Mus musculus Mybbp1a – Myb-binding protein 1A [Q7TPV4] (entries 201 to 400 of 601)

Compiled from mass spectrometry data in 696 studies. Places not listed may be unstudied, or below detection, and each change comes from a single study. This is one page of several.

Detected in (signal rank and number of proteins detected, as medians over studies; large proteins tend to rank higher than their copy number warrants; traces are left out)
cecum [rank 1100 of 4200 (1 study)]
gonadal white adipocytes [rank 1500 of 7600 (1 study)]
cortical cultures [rank 880 of 2700 (2 studies, 600 to 1200)]
stomach [rank 1500 of 7700 (3 studies, 1300 to 1700)]
colon [rank 1000 of 3400 (11 studies, middle half 710 to 1200)]
neural retina [rank 1400 of 6200 (2 studies, 1200 to 1500)]
calvaria [rank 1200 of 4600 (1 study)]
microglia [rank 1300 of 5600 (10 studies, middle half 880 to 1600)]
bone marrow-derived dendritic cells [rank 960 of 2900 (2 studies, 870 to 1000)]
colon enterocytes [rank 690 of 1500 (1 study)]
cortical GFP-negative cells [rank 1100 of 3900 (2 studies)]
pancreatic islets [rank 1400 of 5900 (5 studies, 680 to 2000)]
small intestine [rank 1400 of 6000 (2 studies, 1200 to 1600)]
abscess interface (Mus musculus with Staphylococcus aureus) [rank 840 of 2200 (1 study)]
C2C12 myotubes [rank 1100 of 3700 (4 studies, 550 to 1600)]
cultured microglia [rank 1600 of 7000 (1 study)]
lung [rank 1400 of 5700 (18 studies, middle half 1300 to 1900)]
tendon [rank 900 of 2300 (1 study)]
γδT17 cells [rank 1500 of 6100 (1 study)]
round spermatids [rank 1500 of 6100 (2 studies, 910 to 2100)]
kidney tubules [rank 1500 of 6100 (2 studies, 1400 to 1600)]
forebrain excitatory neurons [rank 1300 of 4700 (1 study)]
cecal submucosal edema [rank 870 of 2100 (1 study)]
large intestine [rank 1700 of 7300 (1 study)]
kidney [rank 1500 of 5800 (20 studies, middle half 1100 to 2200)]
peritoneal macrophages [rank 1700 of 6800 (1 study)]
spleen T cells [rank 1200 of 3300 (1 study)]
testis [rank 1500 of 5200 (9 studies, middle half 750 to 1900)]
heart left ventricle [rank 1400 of 4600 (4 studies, 1000 to 2200)]
liver [rank 1500 of 5000 (80 studies, middle half 1000 to 1800)]
orthotopic ovarian tumor [rank 630 of 930 (1 study)]
kidney cortex [rank 880 of 1800 (1 study)]
lens [rank 1200 of 3100 (2 studies, 790 to 1500)]
skin [rank 1100 of 2600 (4 studies, 110 to 1800)]
mini-oocytes [rank 1600 of 6000 (1 study)]
bone marrow-derived macrophages (Mus musculus with Mycobacterium avium) [rank 990 of 2100 (1 study)]
astrocytes [rank 1800 of 6800 (2 studies, 1500 to 2000)]
liver-recruited macrophages [rank 1500 of 4600 (1 study)]
primary hepatocytes [rank 1500 of 4900 (2 studies, 1400 to 1600)]
rod photoreceptors [rank 720 of 1100 (1 study)]
ileum (Mus musculus with Schistosoma mansoni) [rank 730 of 1100 (1 study)]
oocytes and preimplantation embryos [rank 1200 of 2600 (1 study)]
calvarial osteoblasts [rank 1600 of 4800 (1 study)]
synovial fluid cells [rank 1300 of 3100 (1 study)]
hippocampal neurons [rank 2000 of 7300 (2 studies, 1700 to 2200)]
lacrimal gland [rank 880 of 1500 (1 study)]
bone marrow neutrophils [rank 1400 of 3700 (4 studies, 570 to 2800)]
dentate gyrus granule cell layer [rank 1400 of 3700 (1 study)]
brain endothelial cells [rank 1500 of 4300 (5 studies, 940 to 1900)]
splenic red pulp macrophages [rank 1900 of 6400 (1 study)]
cortico-hippocampal neurons [rank 1500 of 4000 (1 study)]
cerebral microvessels [rank 1200 of 2300 (1 study)]
dorsal root ganglion [rank 2100 of 7900 (3 studies, 1400 to 2300)]
pulmonary artery smooth muscle cells [rank 1100 of 2200 (1 study)]
skeletal muscle [rank 1500 of 3500 (8 studies, middle half 1400 to 2000)]
heart [rank 1700 of 4100 (19 studies, middle half 1400 to 2300)]
dorsal root ganglion macrophages [rank 1100 of 1900 (1 study)]
lung neutrophils [rank 1700 of 4000 (2 studies, 1500 to 1900)]
sciatic nerve [rank 2100 of 6400 (5 studies, 1000 to 3100)]
thoracic aorta [rank 2400 of 7900 (1 study)]
monocytic MDSCs [rank 1200 of 1900 (1 study)]
GT1-7 cells [rank 1800 of 3700 (1 study)]
submandibular gland [rank 1800 of 3900 (1 study)]
thalamus [rank 2800 of 8800 (1 study)]
sublingual gland [rank 1800 of 3900 (1 study)]
kidney (Mus musculus with Mouse kidney parvovirus) [rank 1400 of 2100 (1 study)]
right atrium [rank 2300 of 5500 (2 studies, 2100 to 2500)]
muscle [rank 1900 of 3500 (2 studies, 1700 to 2000)]
circle of Willis [rank 2000 of 4000 (1 study)]
tibialis anterior muscle [rank 1700 of 3000 (1 study)]
gastrocnemius muscle [rank 2000 of 3800 (4 studies, 1800 to 2500)]
hypothalamus [rank 2800 of 7100 (3 studies, 2300 to 3300)]
left atrium [rank 2400 of 5300 (2 studies, 2200 to 2600)]
soleus muscle [rank 2300 of 4900 (4 studies, 1700 to 2800)]
right ventricle [rank 2400 of 4900 (3 studies, 2300 to 3000)]
brain [rank 2600 of 6000 (28 studies, middle half 2000 to 3100)]
gonadal adipose tissue [rank 2700 of 6400 (1 study)]
adipose tissue [rank 2800 of 6500 (1 study)]
cortex [rank 2800 of 6700 (1 study)]
subcutaneous white adipose tissue [rank 3000 of 7100 (2 studies, 2800 to 3100)]
sperm [rank 2400 of 4600 (2 studies, 1600 to 3200)]
epididymal white adipose tissue [rank 2800 of 6200 (3 studies, 2700 to 3900)]
hippocampus [rank 2900 of 6300 (14 studies, middle half 2300 to 4000)]
striatum [rank 2700 of 5400 (4 studies, 1200 to 3500)]
quadriceps muscle [rank 2400 of 4200 (2 studies, 2100 to 2700)]
cerebellum [rank 2900 of 5700 (6 studies, 1800 to 3600)]
left ventricle [rank 2700 of 4900 (4 studies, 2200 to 3100)]
cerebral cortex [rank 2900 of 5600 (6 studies, 390 to 3200)]
visceral adipose tissue [rank 3700 of 8700 (1 study)]
nucleus pulposus [rank 2600 of 4300 (1 study)]
subcutaneous adipose tissue [rank 3700 of 8700 (1 study)]
brown adipose tissue [rank 2800 of 4700 (7 studies, 1100 to 3200)]
midbrain [rank 3000 of 5100 (1 study)]
olfactory bulb [rank 2500 of 3600 (1 study)]
aorta [rank 3000 of 4800 (1 study)]
prefrontal cortex [rank 3400 of 5600 (4 studies, 2100 to 3600)]

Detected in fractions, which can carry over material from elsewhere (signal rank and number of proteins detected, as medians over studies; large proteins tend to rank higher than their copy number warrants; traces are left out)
embryonic stem cells, nuclear extract [rank 8 of 3200 (2 studies, 1 to 15)]
embryonic fibroblasts, chromatin gradient fraction 4 [rank 8 of 1900 (1 study)]
embryonic fibroblasts, chromatin gradient fraction 3 [rank 7 of 990 (1 study)]
early differentiated embryonic stem cells, chromatin [rank 16 of 4200 (1 study)]
embryonic stem cells, chromatin [rank 18 of 3400 (6 studies, 8 to 68)]
C2C12 cells, nucleus [rank 24 of 5800 (1 study)]
pluripotent stem cells, chromatin [rank 25 of 5600 (1 study)]
epiblast stem cells, chromatin [rank 26 of 4000 (1 study)]
embryonic stem cells, mitotic chromosomes [rank 26 of 3100 (1 study)]
embryonic stem cells, nucleus [rank 31 of 4200 (3 studies, 2 to 40)]
embryonic stem cells, cytosol [rank 62 of 3300 (1 study)]
liver, pericentric heterochromatin [rank 50 of 2100 (1 study)]
induced regulatory T cells, cell surface [rank 65 of 2400 (1 study)]
embryonic fibroblasts, chromatin gradient fraction 2 [rank 71 of 1900 (1 study)]
hepatic stellate cells, membranes [rank 110 of 3900 (1 study)]
iKras PDAC cells, RNA-bound proteins (OOPS interface) [rank 82 of 2200 (1 study)]
liver, nucleus [rank 94 of 2800 (1 study)]
placenta, extracellular vesicles [rank 63 of 1200 (1 study)]
pancreas, soluble fraction [rank 120 of 4000 (1 study)]
embryonic stem cells, acid-extracted histones [rank 58 of 720 (2 studies, 23 to 93)]
forebrain excitatory neurons, nucleus [rank 100 of 2100 (1 study)]
primary hepatocytes, insoluble fraction [rank 110 of 2200 (1 study)]
leptotene/zygotene spermatocytes, chromatin [rank 100 of 1700 (1 study)]
embryonic stem cells, ribosome pellet [rank 82 of 730 (1 study)]
neocortex, polysomes [rank 140 of 2000 (1 study)]
brain endothelial cells, extracellular vesicles [rank 260 of 4900 (1 study)]
iKras PDAC cells, OOPS organic phase [rank 200 of 2600 (1 study)]
neocortex, 80S ribosomes [rank 200 of 2200 (1 study)]
brain, pericentric heterochromatin [rank 230 of 2800 (1 study)]
mesothelial cells, membranes [rank 350 of 6000 (1 study)]
pancreatic ductal adenocarcinoma cells, integrin adhesion complexes [rank 97 of 420 (1 study)]
small intestinal epithelial cells, membranes [rank 400 of 6400 (1 study)]
embryonic stem cells, ribosome-associated proteins [rank 140 of 730 (1 study)]
MH-S cells, extracellular vesicles [rank 350 of 4300 (1 study)]
bone marrow, membranes [rank 510 of 8500 (1 study)]
dermal microvascular endothelial cells, extracellular vesicles [rank 320 of 3300 (1 study)]
E0771 LM2 cells, plasma membrane [rank 360 of 3300 (1 study)]
pancreatic cancer cell lines, culture medium [rank 160 of 650 (1 study)]
testis, 80S ribosomes [rank 230 of 1400 (1 study)]
brain, nucleus [rank 360 of 3100 (1 study)]
stem cells, chromatin [rank 440 of 4300 (1 study)]
Neuro-2a cells, insoluble fraction [rank 200 of 800 (1 study)]
T-cell blasts, exosomes [rank 430 of 3100 (1 study)]
cytotoxic T cells, extracellular vesicles [rank 310 of 1500 (1 study)]
MIN6 cells, extracellular vesicles [rank 270 of 1100 (1 study)]
retina outer nuclear layer, outer nuclear layer [rank 460 of 3200 (1 study)]
MC38 cells, culture medium [rank 350 of 1800 (1 study)]
Neuro-2a cells, soluble fraction [rank 320 of 1300 (1 study)]
macrophages, ribosomes [rank 370 of 1400 (1 study)]
pancreas, extracellular matrix-enriched fraction [rank 350 of 1200 (1 study)]
liver, membranes [rank 440 of 1700 (1 study)]
pachytene/diplotene/diakinesis spermatocytes, chromatin [rank 490 of 2000 (1 study)]
hepatic stellate cells, cytosol [rank 640 of 3100 (1 study)]
liver, post-nuclear supernatant [rank 720 of 3800 (1 study)]
T-cell blasts, T-cell immunological synaptosomes [rank 700 of 3300 (1 study)]
SCLC cells, extracellular vesicles [rank 600 of 2300 (1 study)]
cancer-associated fibroblasts, culture medium [rank 750 of 3400 (1 study)]
heart left ventricle, soluble fraction [rank 800 of 3800 (1 study)]
retina, membranes [rank 840 of 4200 (1 study)]
bone marrow, cytoplasm [rank 1100 of 7300 (1 study)]
8661 pancreatic cancer cells, culture medium [rank 690 of 2600 (1 study)]
small intestinal epithelial cells, cytosol [rank 980 of 4900 (1 study)]
hippocampus, cytosol [rank 1300 of 7800 (1 study)]
liver, nuclear extract [rank 1300 of 6500 (1 study)]
mesothelial cells, cytosol [rank 1200 of 4200 (1 study)]
heart, membranes [rank 1300 of 4900 (1 study)]
C2C12 cells, cytoplasm [rank 1600 of 6900 (1 study)]
gonadal white adipocytes, culture medium [rank 1600 of 6900 (1 study)]
hippocampus, synaptosomes [rank 1900 of 8100 (1 study)]
cerebral cortex, synaptoneurosomes [rank 2200 of 8600 (1 study)]
cerebral cortex, cytosol [rank 2200 of 8200 (1 study)]

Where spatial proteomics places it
nucleus [liver, RAW264.7 cells]
nucleus, non-chromatin [E14TG2a cells]

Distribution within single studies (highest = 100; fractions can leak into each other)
blastocyst 100, morula 29, 8-cell embryo 1
liver 100, kidney 56, brain 40
blastocyst 100, morula 54, 8-cell embryo 36, late 1-cell embryo 11, down to MII oocytes 4
liver pericentric heterochromatin 100, liver nucleus 59, brain pericentric heterochromatin 19, brain nucleus 12
BV-2 cells 100, microglia 75, cultured microglia 27
liver 100, kidney 73, brain 49
bone marrow 100, spleen 82, small intestine 53, stomach 49, down to heart 11
paw skin 100, dorsal root ganglion 25, sciatic nerve 16, dorsal spinal cord 13
fractions of neural stem cells: nucleus 100, whole 30, cytosol 9
fractions of 4T1 cells: small extracellular vesicles 100, blebbisomes 91, large extracellular vesicles 59, 2800 g pellet 37, down to motile vesicles 10

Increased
8-cell embryo vs 4-cell embryo — mouse oocytes and preimplantation embryos — 3.4× (n=3)
LPS + IL-4 stimulation vs naive — primary B cells from mouse lymph nodes, activated in culture — 3.3× (n=3)
activated vs naive — primary B cells from mouse lymph nodes — 3.5× (n=3)
LPS and IL-4 (24 h) vs naive — CD19+ B cells sorted from lymph nodes of adult C57BL/6 mice — 3.1× (n=3)
TLR9 ligand added vs none, in wild-type B cells stimulated with anti-IgM and anti-CD40 — splenic CD23+ B cells from mice, purified and stimulated in vitro — 1.3× (n=4)
TLR9 ligand added vs none, in Rock1 knockout B cells stimulated with anti-IgM and anti-CD40 — splenic CD23+ B cells from mice, purified and stimulated in vitro — 1.3× (n=4)
anti-CD40 + IL-4 (40 h) vs naive — B cells purified from lymph nodes of adult C57BL/6 mice — 2.4× (n=3)
anti-IgM (40 h) vs naive — B cells purified from lymph nodes of adult C57BL/6 mice — 2.3× (n=3)
anti-IgM + anti-CD40 (40 h) vs naive — B cells purified from lymph nodes of adult C57BL/6 mice — 2.8× (n=3)
anti-IgM + anti-CD40 + IL-4 (40 h) vs naive — B cells purified from lymph nodes of adult C57BL/6 mice — 2.8× (n=3)
anti-IgM + IL-4 (40 h) vs naive — B cells purified from lymph nodes of adult C57BL/6 mice — 2.4× (n=3)
blastocyst vs full-grown oocyte — blastocysts from C57BL/6J female x PWK/PhJ male mice, cultured in vitro from 8-cell embryos vs full-grown oocytes of C57BL/6J female mice — 100× (n=2)
Candida albicans infection (5 days) vs PBS injection — flow-sorted bone marrow neutrophils of adult mice — 2.1× (n=3)
leukemia with heterozygous mutant IL7R vs control pro/pre-B cells — sorted CD45-intermediate B220-intermediate IgM-negative pro- and pre-B cell precursors from bone marrow of mice — 1.7× (n=3)
leukemia with homozygous mutant IL7R vs control pro/pre-B cells — sorted CD45-intermediate B220-intermediate IgM-negative pro- and pre-B cell precursors from bone marrow of mice — 2.3× (n=3)
24 h anti-CD3/CD28 activation vs resting, wild type — naive CD4 T cells sorted from lymph nodes of mice — 2× (n=3)
CD3/CD28 activation for 48 h vs non-stimulated, empty vector — primary CD4+ T cells from mice transduced with an empty vector — 1.7× (n=4)
CD3/CD28 stimulation for 48 h vs not stimulated, Foxk1 knockout — CD8+ T cells from wild-type mice — 2.1× (n=4)
wild-type C. rodentium-attached cells (6 dpi) vs uninfected — EpCAM+ colonic epithelial cells sorted from distal colon of C57BL/6 mice — 1.5× (n=3)
CRM12 C. rodentium-attached cells (6 dpi) vs uninfected — EpCAM+ colonic epithelial cells sorted from distal colon of C57BL/6 mice — 1.4× (n=3)
CYLD-deficient vs wild-type, day 3 of reprogramming — mouse embryonic fibroblasts and early iPSC colonies during reprogramming with Yamanaka factors — 1.6× (n=3)